== Zinc finger protein lin-13 (lin-13), Caenorhabditis elegans ==

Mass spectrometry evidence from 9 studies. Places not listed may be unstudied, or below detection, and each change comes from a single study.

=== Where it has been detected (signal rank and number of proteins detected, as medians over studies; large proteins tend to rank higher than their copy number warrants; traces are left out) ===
- whole organism — #2200 of 4300 (2 studies, 2000 to 2500)
- whole animal — #2800 of 6000 (1 study)
- larva — #2300 of 3300 (1 study)
- young adult — #3000 of 5200 (2 studies, 2600 to 3300)
- L4 larva — #3300 of 6000 (1 study)

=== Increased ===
- day 6 vs day 0, wild type, in insoluble protein aggregates from Caenorhabditis elegans: 3x (n=3)
- ufd-3 mutant vs wild type, in whole Caenorhabditis elegans worms: 1.5x (n=3)
- adult day 12 vs adult day 2, both control RNAi, in whole adult Caenorhabditis elegans worms fed E. coli HT115: 2.4x (n=5)

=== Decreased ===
- tif-1A RNAi vs control RNAi at adult day 12, in whole adult Caenorhabditis elegans worms fed E. coli HT115: 1.7x (n=5)

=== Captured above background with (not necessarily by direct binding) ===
- UFD-3 TurboID pull-down vs no TurboID control, in streptavidin pull-downs from Caenorhabditis elegans worms: 8.7x (n=3)